Tau V337M versus wild-type Tau interaction partners in human iPSC-derived neurons

Wild-type tau and the frontotemporal dementia mutant V337M, each carrying a 3xFLAG tag, were expressed in human iPSC-derived neurons and purified on anti-FLAG beads together with their associated proteins. Comparing the two pull-downs shows which partners the mutation gains or loses. Tau normally binds microtubules and also associates with RNA-binding proteins and mitochondria.

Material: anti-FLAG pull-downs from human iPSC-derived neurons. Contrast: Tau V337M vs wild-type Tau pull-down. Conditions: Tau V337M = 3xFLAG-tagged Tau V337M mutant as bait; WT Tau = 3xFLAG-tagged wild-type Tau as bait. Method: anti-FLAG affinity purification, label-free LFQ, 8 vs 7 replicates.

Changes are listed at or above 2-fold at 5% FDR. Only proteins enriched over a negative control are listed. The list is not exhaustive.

Of 962 proteins compared, 5 were higher and 1 lower in “Tau V337M” than in “WT Tau”.

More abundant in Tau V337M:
ACAT2: 3.1-fold; RBM10: 2.6-fold; CHTOP: 2.5-fold; TMPO: 2.5-fold; LUC7L2: 2.1-fold.

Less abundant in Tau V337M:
ATP5IF1: 2.7-fold.

The mutant co-purifies more cytosolic acetyl-CoA acetyltransferase ACAT2, the nuclear RNA-binding proteins RBM10, CHTOP and LUC7L2, and the inner nuclear membrane protein TMPO. Less of the mitochondrial ATP synthase inhibitor ATP5IF1 is recovered with the mutant, in line with a weaker association of mutant tau with mitochondrial proteins. The amount of wild-type tau recovered varied between purifications, so small differences should be read cautiously.